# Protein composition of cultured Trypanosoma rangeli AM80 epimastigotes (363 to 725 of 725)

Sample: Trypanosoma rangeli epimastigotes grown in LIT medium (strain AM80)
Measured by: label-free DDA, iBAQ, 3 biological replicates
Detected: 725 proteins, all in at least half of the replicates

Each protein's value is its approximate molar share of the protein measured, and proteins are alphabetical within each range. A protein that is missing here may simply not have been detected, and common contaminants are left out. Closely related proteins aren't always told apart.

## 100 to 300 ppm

| gene name | protein |
| --- | --- |
| MOQ_001141 | Replication Factor A 28 kDa subunit, putative |
| MOQ_003177 | Dynamin, putative,vacuolar sortin protein 1, putative |
| MOQ_005688 | Alanine aminotransferase, putative |
| Tc00.1047053506435.410 | Uracil phosphoribosyltransferase, putative |
| Tc00.1047053506507.10 | N-acetylglucosamine-6-phosphate deacetylase-like protein, putative |
| Tc00.1047053507053.10 | 50S ribosomal protein L7Ae, putative |
| Tc00.1047053507967.30 | CSN8/PSMD8/EIF3K domain-containing protein |
| Tc00.1047053508397.30 | SPFH domain / Band 7 family protein, putative |
| Tc00.1047053508461.380 | Calmodulin, putative |
| Tc00.1047053508707.310 | Uncharacterized protein |
| Tc00.1047053509005.60 | Uncharacterized protein |
| Tc00.1047053509099.110 | Uncharacterized protein |
| Tc00.1047053509777.70 | Calcium-transporting ATPase |
| TCDM_00504 | Protein kinase |
| TCDM_01223 | Eukaryotic translation initiation factor 3 subunit L |
| TCDM_01248 | Glucose-regulated protein 78 |
| TCDM_09350 | ATP-dependent Clp protease subunit |
| TCDM_14336 | Ras-related protein rab-2a |

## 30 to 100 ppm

| gene name | name |
| --- | --- |
| 6PGDH | 6-phosphogluconate dehydrogenase, decarboxylating |
| AdK3 | Adenylate kinase 3 |
| claH | Clathrin heavy chain |
| ELO1 | Fatty acid elongase 1 |
| FeSODA | Superoxide dismutase |
| Gpi | Glucose-6-phosphate isomerase |
| MIP | Macrophage infectivity potentiator |
| MOQ_000029 | Uncharacterized protein |
| MOQ_000059 | RESC1/2 CYTH-like domain-containing protein |
| MOQ_001423 | Eukaryotic translation initiation factor 3 subunit E |
| MOQ_002143 | Tricarboxylate carrier, putative |
| MOQ_002312 | Fe2OG dioxygenase domain-containing protein |
| MOQ_002445 | Proteasome subunit beta |
| MOQ_002450 | H/ACA ribonucleoprotein complex subunit |
| MOQ_002495 | Phosphomannomutase-like protein, putative |
| MOQ_003099 | Carnitine/choline acetyltransferase, putative |
| MOQ_003307 | Fatty acyl CoA synthetase, putative |
| MOQ_003686 | Proteasome subunit beta type |
| MOQ_004171 | Eukaryotic translation initiation factor 3 subunit, putative |
| MOQ_004780 | ADP,ATP carrier protein 1, mitochondrial, putative,ADP/ATP translocase 1, putative |
| MOQ_004889 | C-CAP/cofactor C-like domain-containing protein |
| MOQ_005083 | Chloride channel protein, putative |
| MOQ_005605 | Mitochondrial processing peptidase alpha subunit |
| MOQ_005616 | Phosphotransferase |
| MOQ_005961 | Phosphoglycerate kinase |
| MOQ_006054 | Calpain-like cysteine peptidase |
| MOQ_006066 | Coatomer beta subunit, putative |
| MOQ_006221 | Aminopeptidase, putative,metallo-peptidase, Clan MF, Family M17, putative |
| MOQ_006469 | Uncharacterized protein |
| MOQ_007837 | Protein phosphatase 2C, putative |
| MOQ_008468 | Dolicholphosphate-mannose synthase |
| MOQ_008571 | Fructose-bisphosphate aldolase |
| MOQ_009135 | Peptidyl-prolyl cis-trans isomerase |
| MOQ_009429 | T-complex protein 1 subunit gamma |
| MOQ_009629 | Translation initiation factor IF-2, putative |
| MOQ_009635 | Heterogeneous nuclear ribonucleoprotein H/F, putative |
| MOQ_009688 | RNA-binding protein, putative |
| MOQ_009704 | Obg-like ATPase 1 |
| MOQ_010257 | Tyrosyl or methionyl-tRNA synthetase, putative |
| MOQ_010339 | Uncharacterized protein |
| PTB | Polypyrimidine binding protein |
| pyr4 | Dihydroorotate dehydrogenase (fumarate) |
| Tc00.1047053503643.10 | KU70 protein, putative |
| Tc00.1047053503837.10 | Nodulin-like domain-containing protein |
| Tc00.1047053504069.90 | Centromere/microtubule binding protein cbf5, putative |
| Tc00.1047053504147.200 | Proteasome regulatory ATPase subunit, putative |
| Tc00.1047053504949.30 | Succinate dehydrogenase, putative |
| Tc00.1047053505807.60 | Chromatin target of PRMT1 protein C-terminal domain-containing protein |
| Tc00.1047053506123.40 | Nucleolar RNA helicase II, putative |
| Tc00.1047053506167.40 | Proteasome subunit alpha type-1 |
| Tc00.1047053506221.50 | Coatomer subunit epsilon |
| Tc00.1047053506239.30 | Lectin, putative |
| Tc00.1047053506337.50 | NIPSNAP domain-containing protein |
| Tc00.1047053506411.10 | Thimet oligopeptidase, putative |
| Tc00.1047053506443.150 | Retrotransposon hot spot (RHS) protein, putative |
| Tc00.1047053506457.40 | Hypoxanthine-guanine phosphoribosyltransferase, putative |
| Tc00.1047053506625.210 | Uncharacterized protein |
| Tc00.1047053506789.120 | Methyltransferase domain-containing protein |
| Tc00.1047053506797.70 | Lysophospholipase, putative |
| Tc00.1047053506829.100 | Fatty acyl CoA syntetase 1, putative |
| Tc00.1047053506829.90 | Uncharacterized protein |
| Tc00.1047053506831.40 | 3-hydroxy-3-methylglutaryl coenzyme A reductase |
| Tc00.1047053506833.60 | UV excision repair RAD23-like protein, putative |
| Tc00.1047053506857.20 | Pyrroline-5-carboxylate reductase |
| Tc00.1047053506925.14 | Protein G4 |
| Tc00.1047053506925.190 | Prefoldin subunit 4 |
| Tc00.1047053506925.70 | Epsin, putative |
| Tc00.1047053506933.20 | Ribonucleoside-diphosphate reductase |
| Tc00.1047053507053.180 | ER membrane protein complex subunit 1 |
| Tc00.1047053507053.40 | Uncharacterized protein |
| Tc00.1047053507059.60 | Orotidine-5-phosphate decarboxylase/orotate phosphoribosyltransferase, putative |
| Tc00.1047053507603.270 | Cruzipain |
| Tc00.1047053507775.50 | Proteasome endopeptidase complex |
| Tc00.1047053507809.70 | Small ubiquitin protein, putative |
| Tc00.1047053507913.30 | Proliferating cell nuclear antigen |
| Tc00.1047053507951.114 | High mobility group protein, putative |
| Tc00.1047053507993.390 | Pyruvate kinase |
| Tc00.1047053508153.60 | Aminopeptidase |
| Tc00.1047053508175.370 | Glutamine synthetase, putative |
| Tc00.1047053508277.160 | Glutaminyl-tRNA synthetase, putative |
| Tc00.1047053508299.20 | Mitochondrial carrier protein |
| Tc00.1047053508461.290 | 4E-interacting protein |
| Tc00.1047053508503.100 | Uncharacterized protein |
| Tc00.1047053508547.90 | Succinate dehydrogenase assembly factor 4, mitochondrial |
| Tc00.1047053508613.30 | Peroxisomal membrane protein 4, putative |
| Tc00.1047053508717.30 | Phosphoribosylpyrophosphate synthetase, putative |
| Tc00.1047053508741.140 | Imidazolonepropionase, putative |
| Tc00.1047053508821.40 | Saccharopine dehydrogenase NADP binding domain-containing protein |
| Tc00.1047053508839.80 | Amidase domain-containing protein |
| Tc00.1047053508857.50 | Nuclear migration protein nudC |
| Tc00.1047053508881.120 | Prefoldin subunit 3 |
| Tc00.1047053508965.94 | Zinc finger LSD1-type domain-containing protein |
| Tc00.1047053508999.190 | Calpain-like cysteine peptidase, putative |
| Tc00.1047053509023.10 | EF-hand domain-containing protein |
| Tc00.1047053509199.24 | Ribose 5-phosphate isomerase |
| Tc00.1047053509229.90 | C3H1-type domain-containing protein |
| Tc00.1047053509237.10 | Mevalonate kinase |
| Tc00.1047053509247.30 | CCR4-NOT transcription complex subunit 1 |
| Tc00.1047053509777.64 | ADG1-like protein, putative |
| Tc00.1047053509795.40 | Mechanosensitive ion channel MscS domain-containing protein |
| Tc00.1047053509875.11 | Retrotransposon hot spot (RHS) protein, putative |
| Tc00.1047053509877.40 | Ankyrin/TPR repeat protein |
| Tc00.1047053509879.40 | Fumarate hydratase, putative |
| Tc00.1047053509999.90 | Carnitine/choline acetyltransferase, putative |
| Tc00.1047053510265.10 | Quinone oxidoreductase, putative |
| Tc00.1047053510311.70 | 26S protease regulatory subunit, putative |
| Tc00.1047053510339.50 | Spermidine synthase, putative |
| Tc00.1047053510347.50 | J domain-containing protein |
| Tc00.1047053510721.10 | Fatty acyl-CoA reductase |
| Tc00.1047053510733.50 | Uncharacterized protein |
| Tc00.1047053510737.60 | CFAP410 C-terminal domain-containing protein |
| Tc00.1047053510741.180 | ATP-dependent RNA helicase, putative |
| Tc00.1047053510749.10 | Fumarylacetoacetase-like C-terminal domain-containing protein |
| Tc00.1047053510777.20 | Aspartyl-tRNA synthetase, putative |
| Tc00.1047053511021.10 | Serine/threonine-protein phosphatase |
| Tc00.1047053511229.110 | Glycyl-tRNA synthetase, putative |
| Tc00.1047053511249.44 | Vacuolar transporter chaperone, putative |
| Tc00.1047053511281.60 | Pyruvate kinase |
| Tc00.1047053511285.90 | Proteasome regulatory non-ATPase subunit 8, putative |
| Tc00.1047053511389.140 | inosine/xanthosine triphosphatase |
| Tc00.1047053511491.100 | Phosphatase 2C, putative |
| Tc00.1047053511511.170 | ADP-ribosylation factor-like protein, putative |
| Tc00.1047053511727.120 | Ethanolamine-phosphate cytidylyltransferase, putative |
| Tc00.1047053511729.60 | MORN repeat-containing protein 1 |
| Tc00.1047053511903.190 | STOP axonemal protein |
| TCDM_00265 | Aspartyl aminopeptidase |
| TCDM_00363 | ATP-dependent DEAD/H RNA helicase |
| TCDM_00673 | Uncharacterized protein |
| TCDM_00812 | Malic enzyme |
| TCDM_01035 | ARM-like helical domain-containing protein |
| TCDM_01389 | NFACT RNA-binding domain-containing protein |
| TCDM_02077 | Protein mkt1 |
| TCDM_02122 | Kinesin |
| TCDM_02308 | UDP-galactopyranose mutase |
| TCDM_02310 | RNA-binding protein |
| TCDM_02318 | Glycogen synthase kinase-3 alpha |
| TCDM_03311 | MIF4G domain-containing protein |
| TCDM_03396 | Uncharacterized protein |
| TCDM_03402 | Reiske iron-sulfur protein |
| TCDM_03631 | NADH-dependent fumarate reductase |
| TCDM_03754 | Heat shock protein |
| TCDM_04053 | Eukaryotic translation initiation factor 5 |
| TCDM_04086 | Proteasome regulatory non-ATPase subunit 11 |
| TCDM_04164 | Vesicule-associated membrane protein |
| TCDM_04248 | Proteasome subunit alpha type |
| TCDM_04446 | Proteasome regulatory non-ATPase subunit |
| TCDM_04541 | Eukaryotic translation initiation factor 3 subunit |
| TCDM_04657 | Mitochondrial processing peptidase alpha subunit |
| TCDM_04768 | Dihydrolipoamide acetyltransferase |
| TCDM_05464 | Trypanothione synthetase |
| TCDM_05606 | Leucyl-tRNA synthetase |
| TCDM_05627 | Ribonuclease L inhibitor |
| TCDM_05764 | Eukaryotic translation initiation factor 2 subunit |
| TCDM_05794 | Proteasome regulatory non-ATPase subunit 7 |
| TCDM_05877 | Proteasome subunit beta type |
| TCDM_05942 | Ubiquitin fusion degardation protein |
| TCDM_06126 | Calcium-transporting ATPase |
| TCDM_06442 | Heat shock protein HslVU |
| TCDM_06527 | Rab GDP dissociation inhibitor |
| TCDM_06841 | C3H1-type domain-containing protein |
| TCDM_07381 | Coatomer subunit beta |
| TCDM_07451 | Uncharacterized protein |
| TCDM_07495 | Uncharacterized protein |
| TCDM_07745 | Regulatory subunit of protein kinase a-like protein |
| TCDM_07749 | Ras-related protein rab-5 |
| TCDM_07758 | N-acetyltransferase complex ARD1 subunit |
| TCDM_07814 | GRAM domain-containing protein |
| TCDM_08109 | Serine/threonine-protein phosphatase |
| TCDM_08178 | Lysine--tRNA ligase |
| TCDM_08391 | ATP-dependent RNA helicase FAL1 |
| TCDM_08436 | Peroxisome targeting signal 1 receptor |
| TCDM_08570 | Nucleoporin (NUP54/57) |
| TCDM_08578 | Acetyl-CoA carboxylase |
| TCDM_08767 | Uncharacterized protein |
| TCDM_08966 | Kinesin-like protein |
| TCDM_09017 | Cell division protein kinase 2,cdc2-related protein kinase 1 |
| TCDM_09411 | Nucleosome assembly protein |
| TCDM_09750 | Axoneme central apparatus protein |
| TCDM_12557 | N-acetyltransferase domain-containing protein |
| TCDM_13769 | Ubiquitin-conjugating enzyme e2 |
| TCDM_13854 | BAR domain-containing protein |
| TCDM_14000 | RRM domain-containing protein |
| TCDM_14333 | Ran-binding protein 1 |
| TCDM_14453 | Ribose 5-phosphate isomerase |
| TCDM_14510 | Short-chain dehydrogenase |
| TCH3 | Plasma membrane ATPase |
| TCPO | 80 kDa prolyl oligopeptidase |
| tcrpn1-2 | Proteasome regulatory non-ATPase subunit 1-2 |

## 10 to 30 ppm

| symbol | description |
| --- | --- |
| GMPR | GMP reductase |
| MOQ_001053 | Glutathione peroxidase |
| MOQ_001205 | 5-3 exonuclease XRNA, putative |
| MOQ_001407 | CS domain-containing protein |
| MOQ_002187 | Mitochondrial processing peptidase alpha subunit, putative |
| MOQ_002745 | Dihydrolipoyl dehydrogenase |
| MOQ_003003 | Tryptophanyl-tRNA synthetase, putative |
| MOQ_003581 | Heat shock protein 85, putative |
| MOQ_004064 | Elongation factor, putative |
| MOQ_004129 | EF-hand domain-containing family member C2 |
| MOQ_004843 | Mevalonate-diphosphate decarboxylase, putative |
| MOQ_006124 | Prolyl oligopeptidase, putative,serine peptidase clan SC, family S9A, putative |
| MOQ_006132 | 2,3-bisphosphoglycerate-independent phosphoglycerate mutase, putative |
| MOQ_006238 | Heat shock protein, putative |
| MOQ_007756 | Peptidase t, putative |
| MOQ_008431 | Paraflagellar rod component par4, putative |
| MOQ_009008 | Uncharacterized protein |
| PUF-6 | Pumilio protein 6 |
| Tc00.1047053503689.4 | Rab1 small GTP-binding protein, putative |
| Tc00.1047053503893.30 | Uncharacterized protein |
| Tc00.1047053503923.50 | Glycosylphosphatidylinositol (GPI) anchor, putative |
| Tc00.1047053503995.50 | Oligopeptidase B, putative |
| Tc00.1047053504089.50 | Flagellar radial spoke component, putative |
| Tc00.1047053504109.20 | Nucleoporin |
| Tc00.1047053505163.80 | Oligosaccharyl transferase subunit, putative |
| Tc00.1047053506155.30 | Kinesin-like protein, putative |
| Tc00.1047053506175.20 | Transmembrane 9 superfamily member |
| Tc00.1047053506297.300 | Eukaryotic release factor 3, putative |
| Tc00.1047053506337.70 | 2-oxoglutarate dehydrogenase E1 component, putative |
| Tc00.1047053506503.160 | CYTH domain-containing protein |
| Tc00.1047053506605.150 | 60S ribosomal protein, putative |
| Tc00.1047053506605.170 | Nucleoside hydrolase, putative |
| Tc00.1047053506629.70 | Cysteine desulfurase, putative |
| Tc00.1047053506789.160 | Uncharacterized protein |
| Tc00.1047053506851.20 | Choline dehydrogenase, putative |
| Tc00.1047053507009.40 | Galactokinase, putative |
| Tc00.1047053507019.40 | Histidyl-tRNA synthetase, putative |
| Tc00.1047053507047.150 | FAD-binding PCMH-type domain-containing protein |
| Tc00.1047053507121.20 | Trans-sialidase, putative |
| Tc00.1047053507529.50 | Uncharacterized protein |
| Tc00.1047053508153.1050 | ATP-dependent DEAD/H RNA helicase |
| Tc00.1047053508153.120 | Ubiquitinyl hydrolase 1 |
| Tc00.1047053508173.100 | Monooxygenase, putative |
| Tc00.1047053508209.39 | RRM domain-containing protein |
| Tc00.1047053508271.10 | Phenylalanyl-tRNA synthetase, putative |
| Tc00.1047053508355.170 | Uncharacterized protein |
| Tc00.1047053508373.10 | Glutamine dependent carbamoyl-phosphate synthase, putative |
| Tc00.1047053508543.100 | Eukaryotic translation initiation factor 3 subunit h |
| Tc00.1047053508547.110 | ATP-dependent DEAD/H RNA helicase, putative |
| Tc00.1047053508781.120 | Cytochrome b5 domain-containing protein 1 |
| Tc00.1047053508895.80 | Intraflagellar transport protein component, putative |
| Tc00.1047053508995.40 | Vesicle-fusing ATPase, putative |
| Tc00.1047053509105.130 | ATP-binding cassette protein, putative |
| Tc00.1047053509693.100 | 2-aminoethylphosphonate:pyruvateaminotransferase-like protein, putative |
| Tc00.1047053509769.60 | Succinate dehydogenase/fumarate reductase N-terminal domain-containing protein |
| Tc00.1047053509837.10 | Uncharacterized protein |
| Tc00.1047053509877.10 | Enkurin domain-containing protein |
| Tc00.1047053510187.480 | Phosphomannomutase |
| Tc00.1047053510683.20 | Uncharacterized protein |
| Tc00.1047053510719.20 | Short-chain dehydrogenase, putative |
| Tc00.1047053510735.70 | Uncharacterized protein |
| Tc00.1047053510861.30 | Radial spoke protein RSP9 |
| Tc00.1047053510877.20 | Flagellar attachment zone protein 1 conserved domain-containing protein |
| Tc00.1047053510943.33 | Fatty acyl CoA synthetase, putative |
| Tc00.1047053510947.10 | Mannose-1-phosphate guanyltransferase, putative |
| Tc00.1047053511151.90 | Glycerol-3-phosphate dehydrogenase |
| Tc00.1047053511281.40 | Diphosphomevalonate decarboxylase |
| Tc00.1047053511311.80 | NAA35-like TPR repeats domain-containing protein |
| Tc00.1047053511391.160 | Cytochrome c1, heme protein, mitochondrial, putative |
| Tc00.1047053511527.70 | Myosin heavy chain, putative |
| Tc00.1047053511693.70 | Cilia- and flagella-associated protein 52 |
| Tc00.1047053511727.140 | Phenylalanyl-tRNA synthetase alpha chain, putative |
| Tc00.1047053511727.50 | Uncharacterized protein |
| Tc00.1047053511737.10 | Uncharacterized protein |
| Tc00.1047053511807.280 | Uncharacterized protein |
| Tc00.1047053511815.40 | RESC1/2 CYTH-like domain-containing protein |
| TCDM_00356 | Uncharacterized protein |
| TCDM_00502 | Protein kinase |
| TCDM_00513 | Kinesin-like protein |
| TCDM_01096 | Pumilio protein |
| TCDM_01802 | Cation-transporting ATPase |
| TCDM_02127 | Eukaryotic translation initiation factor 3 subunit 7-like protein |
| TCDM_02411 | UTP-glucose-1-phosphate uridylyltransferase 2 |
| TCDM_02425 | 1,2-Dihydroxy-3-keto-5-methylthiopentene dioxygenase |
| TCDM_02535 | Proteasome regulatory ATPase subunit 1 |
| TCDM_02932 | NADH dehydrogenase |
| TCDM_03201 | Uncharacterized protein |
| TCDM_03300 | RNA-binding protein |
| TCDM_03470 | Uncharacterized protein |
| TCDM_03690 | Enoyl-CoA hydratase/isomerase family protein |
| TCDM_04319 | Uncharacterized protein |
| TCDM_04357 | Translation initiation factor |
| TCDM_04626 | DNA topoisomerase IA |
| TCDM_05157 | Translation initiation factor |
| TCDM_05264 | Pyruvate dehydrogenase E1 component subunit alpha |
| TCDM_05299 | RING-type domain-containing protein |
| TCDM_05370 | ABC transporter |
| TCDM_05566 | Nucleolar protein |
| TCDM_05592 | Methionine aminopeptidase 2 |
| TCDM_05651 | Cytochrome c oxidase assembly factor |
| TCDM_05684 | BRCT domain-containing protein |
| TCDM_05816 | DNA repair helicase and transcription factor protein |
| TCDM_06206 | Fatty acyl CoA synthetase 2 |
| TCDM_06646 | RRM domain-containing protein |
| TCDM_06677 | TOG domain-containing protein |
| TCDM_06720 | Uncharacterized protein |
| TCDM_07271 | Serine/threonine-protein phosphatase |
| TCDM_08268 | Uncharacterized protein |
| TCDM_09027 | IFT80/172/WDR35 TPR domain-containing protein |
| TCDM_09601 | Radial spoke protein 3 |
| TCDM_09870 | Uncharacterized protein |
| TCDM_11774 | Casein kinase II subunit beta |
| TCDM_12527 | Proteasome regulatory ATPase subunit 2 |
| TCDM_14317 | Valyl-tRNA synthetase |
| TCDM_14459 | CHCH domain-containing protein |

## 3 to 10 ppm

| gene | description |
| --- | --- |
| MOQ_003685 | Clathrin heavy chain |
| MOQ_005524 | Calcium motive p-type ATPase, putative |
| MOQ_008196 | Uncharacterized protein |
| MOQ_009669 | Trypanothione synthetase, putative |
| Tc00.1047053503395.30 | Uncharacterized protein |
| Tc00.1047053503733.70 | Phosphoacetylglucosamine mutase |
| Tc00.1047053505965.50 | Phosphonopyruvate decarboxylase, putative |
| Tc00.1047053506195.190 | IFT81 calponin homology domain-containing protein |
| Tc00.1047053506591.20 | U-box domain protein, putative |
| Tc00.1047053506721.30 | Calpain-like cysteine peptidase, putative |
| Tc00.1047053507031.120 | Methionine aminopeptidase |
| Tc00.1047053507711.250 | Uncharacterized protein |
| Tc00.1047053509023.100 | Vacuolar transporter chaperone 4 |
| Tc00.1047053509335.10 | Retrotransposon hot spot (RHS) protein, putative |
| Tc00.1047053509761.10 | FACT complex subunit |
| Tc00.1047053510301.80 | N-acetyltransferase subunit Nat1, putative |
| Tc00.1047053510351.90 | Dihydrolipoamide acetyltransferase component of pyruvate dehydrogenase complex |
| TCDM_00202 | Chaperone DNAJ protein |
| TCDM_00427 | Glycylpeptide N-tetradecanoyltransferase |
| TCDM_02059 | Dynein regulatory complex subunit 3 |
| TCDM_02085 | Phosphoglycerate kinase |
| TCDM_02299 | Signal recognition particle receptor like protein |
| TCDM_03323 | Cilia- and flagella-associated protein 45 |
| TCDM_04007 | Protein phosphatase |
| TCDM_04102 | AAA+ ATPase domain-containing protein |
| TCDM_04526 | Arginyl-tRNA synthetase |
| TCDM_05004 | Flagellar attachment zone protein 1 conserved domain-containing protein |
| TCDM_05371 | Signal recognition particle subunit SRP72 |
| TCDM_06371 | RNA helicase |
| TCDM_06519 | UDP-glucose:glycoprotein glucosyltransferase |
| TCDM_07553 | Uncharacterized protein |
| TCDM_07659 | Isocitrate dehydrogenase |
| TCDM_07959 | 40S ribosomal protein S6 |
| TCDM_08350 | Acetyl-coenzyme A synthetase |
| TCDM_08577 | Serine/threonine-protein kinase a |
| TCDM_08916 | V-type proton ATPase subunit a |
| TCDM_09928 | Intraflagellar transport protein-like protein |
| TCDM_11574 | 6-phosphogluconolactonase |

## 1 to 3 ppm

| gene | name |
| --- | --- |
| pyr1a-1b | Carbamyl phosphate synthase |
| Tc00.1047053506773.120 | mRNA (guanine-N(7))-methyltransferase |
| Tc00.1047053511311.70 | Non-specific serine/threonine protein kinase |
| TCDM_06634 | Dynein heavy chain |